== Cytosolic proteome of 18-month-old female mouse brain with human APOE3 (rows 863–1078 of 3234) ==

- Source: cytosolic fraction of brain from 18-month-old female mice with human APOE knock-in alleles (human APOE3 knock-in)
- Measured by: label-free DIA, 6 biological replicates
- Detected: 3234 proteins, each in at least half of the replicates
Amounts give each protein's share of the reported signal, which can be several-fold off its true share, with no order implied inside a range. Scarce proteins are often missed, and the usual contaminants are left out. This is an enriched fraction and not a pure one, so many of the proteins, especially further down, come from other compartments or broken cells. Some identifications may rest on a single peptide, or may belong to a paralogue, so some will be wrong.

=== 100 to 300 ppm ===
Abl interactor 2 (Abi2): usual location: cell projection and lamellipodium; 3-ketoacyl-CoA thiolase A, peroxisomal (Acaa1a): usual location: peroxisome; Acyl-coenzyme A thioesterase 2, mitochondrial (Acot2): usual location: mitochondrion; Long-chain-fatty-acid--CoA ligase 6 (Acsl6): usual location: mitochondrion and peroxisome; Alpha-actinin-4 (Actn4): usual location: nucleus and cytoplasm; Adenylosuccinate lyase (Adsl); GTP:AMP phosphotransferase AK3, mitochondrial (Ak3): usual location: mitochondrion; Aflatoxin B1 aldehyde reductase member 2 (Akr7a2): usual location: mitochondrion and Golgi; AMP deaminase 2 (Ampd2); Acidic leucine-rich nuclear phosphoprotein 32 family member B (Anp32b): usual location: nucleus; Acidic leucine-rich nuclear phosphoprotein 32 family member E (Anp32e): usual location: cytoplasm and nucleus; Annexin A6 (Anxa6): usual location: cytoplasm and melanosome.
AP-3 complex subunit delta-1 (Ap3d1): usual location: cytoplasm and Golgi; AP-3 complex subunit mu-2 (Ap3m2): usual location: Golgi and cytoplasmic vesicle membrane; Coatomer subunit delta (Arcn1): usual location: cytoplasm and Golgi; ADP-ribosylation factor 6 (Arf6): usual location: cytoplasm and cytosol; Armadillo repeat-containing protein 6 (Armc6); Asparagine synthetase [glutamine-hydrolyzing] (Asns); Caytaxin (Atcay): usual location: cell projection and axon; Atlastin-1 (Atl1): usual location: endoplasmic reticulum and Golgi; Calcium-transporting ATPase type 2C member 1 (Atp2c1): usual location: Golgi; Phospholipid-transporting ATPase IA (Atp8a1): usual location: cytoplasmic vesicle and secretory vesicle; ATP synthase mitochondrial F1 complex assembly factor 1 (Atpaf1): usual location: mitochondrion; Methylglutaconyl-CoA hydratase, mitochondrial (Auh): usual location: mitochondrion.
BCAS3 microtubule associated cell migration factor (Bcas3): usual location: nucleus and cytoplasm; UPF0696 protein C11orf68 homolog (Bles03); 3'(2'),5'-bisphosphate nucleotidase 1 (Bpnt1); Complement C1q subcomponent subunit C (C1qc): usual location: secreted and cell surface; Cullin-associated NEDD8-dissociated protein 2 (Cand2): usual location: nucleus; Coiled-coil domain-containing protein 141 (Ccdc141): usual location: cytoplasm and cytoskeleton; Hsp90 co-chaperone Cdc37 (Cdc37): usual location: cytoplasm; CDP-diacylglycerol--inositol 3-phosphatidyltransferase (Cdipt): usual location: endoplasmic reticulum and cell membrane; Cyclin-dependent kinase inhibitor 1B (Cdkn1b): usual location: nucleus and cytoplasm; Cofilin-2 (Cfl2): usual location: nucleus and cytoplasm; Cysteine and histidine-rich domain-containing protein 1 (Chordc1); Contactin-associated protein-like 2 (Cntnap2): usual location: membrane and cell projection.
Coatomer subunit alpha (Copa): usual location: cytoplasm and Golgi; Coatomer subunit beta (Copb1): usual location: cytoplasm and Golgi; COP9 signalosome complex subunit 5 (Cops5): usual location: cytoplasm and cytosol; COP9 signalosome complex subunit 8 (Cops8): usual location: cytoplasm and nucleus; Carboxypeptidase E (Cpe): usual location: cytoplasmic vesicle and secretory vesicle; Copine-6 (Cpne6): usual location: cytoplasm and cell membrane; Cysteine-rich protein 2 (Crip2); Crk-like protein (Crkl); Alpha-crystallin B chain (Cryab): usual location: cytoplasm and cytosol; Quinone oxidoreductase (Cryz): usual location: cytoplasm; Cystatin-B (Cstb): usual location: cytoplasm; Cathepsin B (Ctsb): usual location: lysosome and melanosome.
Cullin-2 (Cul2): usual location: nucleus; Cullin-3 (Cul3): usual location: nucleus and Golgi; Cytoplasmic FMR1-interacting protein 1 (Cyfip1): usual location: cytoplasm and perinuclear region; Drebrin (Dbn1): usual location: cytoplasm and cell projection; Drebrin-like protein (Dbnl): usual location: cytoplasm and cytoskeleton; ATP-dependent RNA helicase DDX3X (Ddx3x): usual location: cell membrane and nucleus; Disks large homolog 4 (Dlg4): usual location: cell membrane and postsynaptic density; D-aminoacyl-tRNA deacylase 1 (Dtd1): usual location: nucleus and cytoplasm; Cytoplasmic dynein 1 intermediate chain 1 (Dync1i1): usual location: cytoplasm and chromosome; Ethylmalonyl-CoA decarboxylase (Echdc1): usual location: cytoplasm and cytosol; Eukaryotic translation initiation factor 2 subunit 1 (Eif2s1): usual location: cytoplasm and stress granule; Eukaryotic translation initiation factor 3 subunit F (Eif3f): usual location: cytoplasm.
Eukaryotic translation initiation factor 3 subunit L (Eif3l): usual location: cytoplasm; Eukaryotic translation initiation factor 4 gamma 1 (Eif4g1): usual location: cytoplasm and nucleus; Eukaryotic translation initiation factor 4 gamma 2 (Eif4g2); Eukaryotic translation initiation factor 5 (Eif5): usual location: cytoplasm; EARP and GARP complex-interacting protein 1 (Eipr1): usual location: Golgi; Endonuclease domain-containing 1 protein (Endod1): usual location: secreted; Beta-enolase (Eno3): usual location: cytoplasm; Epidermal growth factor receptor substrate 15-like 1 (Eps15l1): usual location: cell membrane and nucleus; Exocyst complex component 1 (Exoc1): usual location: midbody and midbody ring; Protein FAM98B (Fam98b): usual location: nucleus and cytoplasm; Phenylalanine--tRNA ligase alpha subunit (Farsa): usual location: cytoplasm; F-box only protein 2 (Fbxo2): usual location: cytoplasm and microsome membrane.
L-fucose kinase (Fcsk); Peptidyl-prolyl cis-trans isomerase FKBP4 (Fkbp4): usual location: cytoplasm and cytosol; Protein farnesyltransferase subunit beta (Fntb); RNA-binding protein FUS (Fus): usual location: nucleus; Galactokinase (Galk1); Trifunctional purine biosynthetic protein adenosine-3 (Gart); 1,4-alpha-glucan-branching enzyme (Gbe1); Glutamate--cysteine ligase regulatory subunit (Gclm); Guanine nucleotide-binding protein subunit alpha-11 (Gna11): usual location: cell membrane and cytoplasm; Guanine nucleotide-binding protein G(i) subunit alpha-2 (Gnai2): usual location: cytoplasm and cytoskeleton; Guanine nucleotide-binding protein G(q) subunit alpha (Gnaq): usual location: cell membrane and Golgi; Glucosamine-6-phosphate deaminase 1 (Gnpda1): usual location: cytoplasm.
Glucosamine-6-phosphate deaminase 2 (Gnpda2): usual location: cytoplasm; Glutathione peroxidase 1 (Gpx1): usual location: cytoplasm and mitochondrion; Glycogen synthase kinase-3 alpha (Gsk3a); Maleylacetoacetate isomerase (Gstz1): usual location: cytoplasm; Histone H1.4 (H1-4): usual location: nucleus and chromosome; Very-long-chain (3R)-3-hydroxyacyl-CoA dehydratase 3 (Hacd3): usual location: endoplasmic reticulum; Histidine--tRNA ligase, cytoplasmic (Hars1): usual location: cytoplasm; Hexokinase HKDC1 (Hkdc1): usual location: cytoplasm and mitochondrion; Heme oxygenase 2 (Hmox2): usual location: microsome membrane and endoplasmic reticulum; Heterogeneous nuclear ribonucleoprotein A3 (Hnrnpa3): usual location: nucleus; Heterogeneous nuclear ribonucleoprotein A/B (Hnrnpab): usual location: nucleus and cytoplasm; Heterogeneous nuclear ribonucleoprotein L-like (Hnrnpll).
Hippocalcin-like protein 4 (Hpcal4); Estradiol 17-beta-dehydrogenase 11 (Hsd17b11): usual location: endoplasmic reticulum and lipid droplet; Very-long-chain 3-oxoacyl-CoA reductase (Hsd17b12): usual location: endoplasmic reticulum; Huntingtin (Htt): usual location: cytoplasm and nucleus; E3 ubiquitin-protein ligase HUWE1 (Huwe1): usual location: cytoplasm and nucleus; Protein IMPACT (Impact): usual location: cytoplasm; Inosine-5'-monophosphate dehydrogenase 2 (Impdh2): usual location: cytoplasm and nucleus; Inositol polyphosphate-4-phosphatase type I A (Inpp4a): usual location: early endosome membrane and recycling endosome membrane; Importin-7 (Ipo7): usual location: cytoplasm and nucleus; Immunity-related GTPase family Q protein (Irgq): usual location: lysosome and cytoplasmic vesicle; Inositol 1,4,5-trisphosphate-gated calcium channel ITPR1 (Itpr1): usual location: endoplasmic reticulum and cytoplasmic vesicle; Isovaleryl-CoA dehydrogenase, mitochondrial (Ivd): usual location: mitochondrion.
Kelch repeat and BTB domain-containing protein 11 (Kbtbd11); BTB/POZ domain-containing protein KCTD12 (Kctd12): usual location: presynaptic cell membrane and postsynaptic cell membrane; Kinesin-like protein KIF1A (Kif1a): usual location: cytoplasm and cytoskeleton; Protein ERGIC-53 (Lman1): usual location: endoplasmic reticulum and Golgi; Limbic system-associated membrane protein (Lsamp): usual location: cell membrane; Acyl-protein thioesterase 2 (Lypla2): usual location: cytoplasm; Methionine--tRNA ligase, cytoplasmic (Mars1): usual location: cytoplasm and cytosol; Malignant T-cell-amplified sequence 1 (Mcts1): usual location: cytoplasm; Magnesium-dependent phosphatase 1 (Mdp1); Methyltransferase-like 26 (Mettl26); 55 kDa erythrocyte membrane protein (Mpp1): usual location: cell membrane and cell projection; S-methyl-5'-thioadenosine phosphorylase (Mtap): usual location: cytoplasm and nucleus.
Myosin-9 (Myh9): usual location: cytoplasm and cytoskeleton; Myosin regulatory light chain 12B (Myl12b); Unconventional myosin-XVIIIa (Myo18a): usual location: Golgi and cytoplasm; NAD kinase 2, mitochondrial (Nadk2): usual location: mitochondrion; Neurobeachin (Nbea): usual location: membrane and endomembrane system; Neurocalcin-delta (Ncald); Nuclear receptor coactivator 7 (Ncoa7): usual location: nucleus; Protein NDRG3 (Ndrg3); Protein NDRG4 (Ndrg4): usual location: cytoplasm and cytosol; Neurofascin (Nfasc): usual location: cell membrane; Protein NipSnap homolog 1 (Nipsnap1): usual location: mitochondrion; Protein NipSnap homolog 2 (Nipsnap2): usual location: mitochondrion and cytoplasm.
Nischarin (Nisch): usual location: cell membrane and cytoplasm; Neuroplastin (Nptn): usual location: cell membrane and postsynaptic density; Neurotrimin (Ntm): usual location: cell membrane; Nuclear transport factor 2 (Nutf2): usual location: cytoplasm and cytosol; Serine/threonine-protein kinase OSR1 (Oxsr1): usual location: cytoplasm; Serine/threonine-protein kinase PAK 3 (Pak3): usual location: cytoplasm; Ethanolamine-phosphate cytidylyltransferase (Pcyt2); Phosphoacetylglucosamine mutase (Pgm3); 14 kDa phosphohistidine phosphatase (Phpt1): usual location: cytoplasm; PRKCA-binding protein (Pick1): usual location: cytoplasm and perinuclear region; Peptidyl-prolyl cis-trans isomerase NIMA-interacting 1 (Pin1): usual location: nucleus and cytoplasm; Inorganic pyrophosphatase 2, mitochondrial (Ppa2): usual location: mitochondrion.
Liprin-alpha-3 (Ppfia3): usual location: cytoplasm and cytoplasmic vesicle; Neurabin-2 (Ppp1r9b): usual location: cytoplasm and cytoskeleton; Serine/threonine-protein phosphatase 2A 65 kDa regulatory subunit A beta isoform (Ppp2r1b); Protein kinase C delta type (Prkcd): usual location: cytoplasm and perinuclear region; Protein kinase C gamma type (Prkcg): usual location: cytoplasm and perinuclear region; Glucosidase 2 subunit beta (Prkcsh): usual location: endoplasmic reticulum; Protein arginine N-methyltransferase 1 (Prmt1): usual location: nucleus and nucleoplasm; Prostamide/prostaglandin F synthase (Prxl2b): usual location: cytoplasm and cytosol; PH and SEC7 domain-containing protein 3 (Psd3): usual location: cell membrane and cell projection; Proteasome subunit alpha type-2 (Psma2): usual location: cytoplasm and nucleus; 26S proteasome non-ATPase regulatory subunit 8 (Psmd8); Proteasome activator complex subunit 2 (Psme2).
Prostaglandin-H2 D-isomerase (Ptgds): usual location: rough endoplasmic reticulum and nucleus; Prostaglandin E synthase 3 (Ptges3): usual location: cytoplasm; Prostaglandin reductase 2 (Ptgr2): usual location: cytoplasm; Tyrosine-protein phosphatase non-receptor type 11 (Ptpn11): usual location: cytoplasm; Ras-related protein Rab-1B (Rab1b): usual location: cytoplasm and membrane; Ras-related protein Rab-31 (Rab31): usual location: early endosome and Golgi; Ras-related protein Rab-3C (Rab3c): usual location: cell membrane; Ras-related protein Ral-A (Rala): usual location: cell membrane and cleavage furrow; Rap1 GTPase-activating protein 1 (Rap1gap): usual location: Golgi; Arginine--tRNA ligase, cytoplasmic (Rars1): usual location: cytoplasm and cytosol; Retinol-binding protein 1 (Rbp1): usual location: cytoplasm and lipid droplet; Regulator of G-protein signaling 14 (Rgs14): usual location: nucleus and pml body.
Regulator of G-protein signaling 6 (Rgs6): usual location: cytoplasm and cytosol; GTP-binding protein Rheb (Rheb): usual location: endomembrane system and lysosome; Transforming protein RhoA (Rhoa): usual location: cell membrane and cytoplasm; Ribonuclease inhibitor (Rnh1): usual location: cytoplasm and nucleus; Aminopeptidase B (Rnpep): usual location: secreted; Rho-associated protein kinase 2 (Rock2): usual location: cytoplasm and cell membrane; Large ribosomal subunit protein uL13 (Rpl13a): usual location: cytoplasm; Large ribosomal subunit protein eL20 (Rpl18a): usual location: cytoplasm; Large ribosomal subunit protein eL21 (Rpl21): usual location: cytoplasm and cytosol; Large ribosomal subunit protein uL18 (Rpl5): usual location: cytoplasm and nucleus; Small ribosomal subunit protein eS12 (Rps12): usual location: nucleus and nucleolus; Small ribosomal subunit protein eS17 (Rps17): usual location: cytoplasm and nucleus.
Small ribosomal subunit protein eS4 (Rps4x): usual location: cytoplasm and nucleus; SEC14-like protein 2 (Sec14l2): usual location: cytoplasm and nucleus; Adapter Sh3bgrl (Sh3bgrl): usual location: cytoplasm and cytosol; Mitochondrial 2-oxoglutarate/malate carrier protein (Slc25a11): usual location: mitochondrion; Solute carrier family 25 member 3 (Slc25a3): usual location: mitochondrion; Amino acid transporter heavy chain SLC3A2 (Slc3a2): usual location: apical cell membrane and cell membrane; Sodium- and chloride-dependent GABA transporter 1 (Slc6a1): usual location: cell membrane and presynapse; Sodium-dependent neutral amino acid transporter SLC6A17 (Slc6a17): usual location: cytoplasmic vesicle and secretory vesicle; Stromal membrane-associated protein 1 (Smap1): usual location: cell membrane; Gamma-synuclein (Sncg): usual location: cytoplasm and perinuclear region; Small nuclear ribonucleoprotein Sm D3 (Snrpd3): usual location: cytoplasm and cytosol; Syntaxin-12 (Stx12): usual location: endosome membrane and Golgi.
Syntaxin-binding protein 2 (Stxbp2); Activated RNA polymerase II transcriptional coactivator p15 (Sub1): usual location: nucleus; Synaptotagmin-2 (Syt2): usual location: cytoplasmic vesicle and secretory vesicle; Tubulin-folding cofactor B (Tbcb): usual location: cytoplasm and cytoskeleton; Transcription elongation factor A protein 1 (Tcea1): usual location: nucleus; Tyrosine 3-monooxygenase (Th): usual location: cytoplasm and perinuclear region; Transmembrane emp24 domain-containing protein 9 (Tmed9): usual location: endoplasmic reticulum and Golgi; Transportin-3 (Tnpo3): usual location: nucleus and cytoplasm; Mitochondrial import receptor subunit TOM34 (Tomm34): usual location: cytoplasm and mitochondrion; Tripartite motif-containing protein 2 (Trim2): usual location: cytoplasm; Triple functional domain protein (Trio): usual location: cytoplasm and cell projection; Multifunctional methyltransferase subunit TRM112-like protein (Trmt112): usual location: nucleus and nucleoplasm.
Ubiquitin-conjugating enzyme E2 D3 (Ube2d3): usual location: cell membrane and endosome membrane; (E3-independent) E2 ubiquitin-conjugating enzyme UBE2O (Ube2o): usual location: cytoplasm and nucleus; Ubiquitin-fold modifier-conjugating enzyme 1 (Ufc1); General vesicular transport factor p115 (Uso1): usual location: cytoplasm and cytosol; Ubiquitin carboxyl-terminal hydrolase 9X (Usp9x): usual location: cytoplasm and cytosol; Vesicle-associated membrane protein-associated protein B (Vapb): usual location: endoplasmic reticulum; Vacuolar protein sorting-associated protein 26A (Vps26a): usual location: cytoplasm and endosome membrane; von Willebrand factor A domain-containing protein 5A (Vwa5a); WW domain-binding protein 2 (Wbp2): usual location: cytoplasm and nucleus; WD repeat-containing protein 54 (Wdr54): usual location: vesicle and cytoplasm; WAS/WASL-interacting protein family member 3 (Wipf3): usual location: cytoplasm; Synaptobrevin homolog YKT6 (Ykt6): usual location: cytoplasm and cytosol.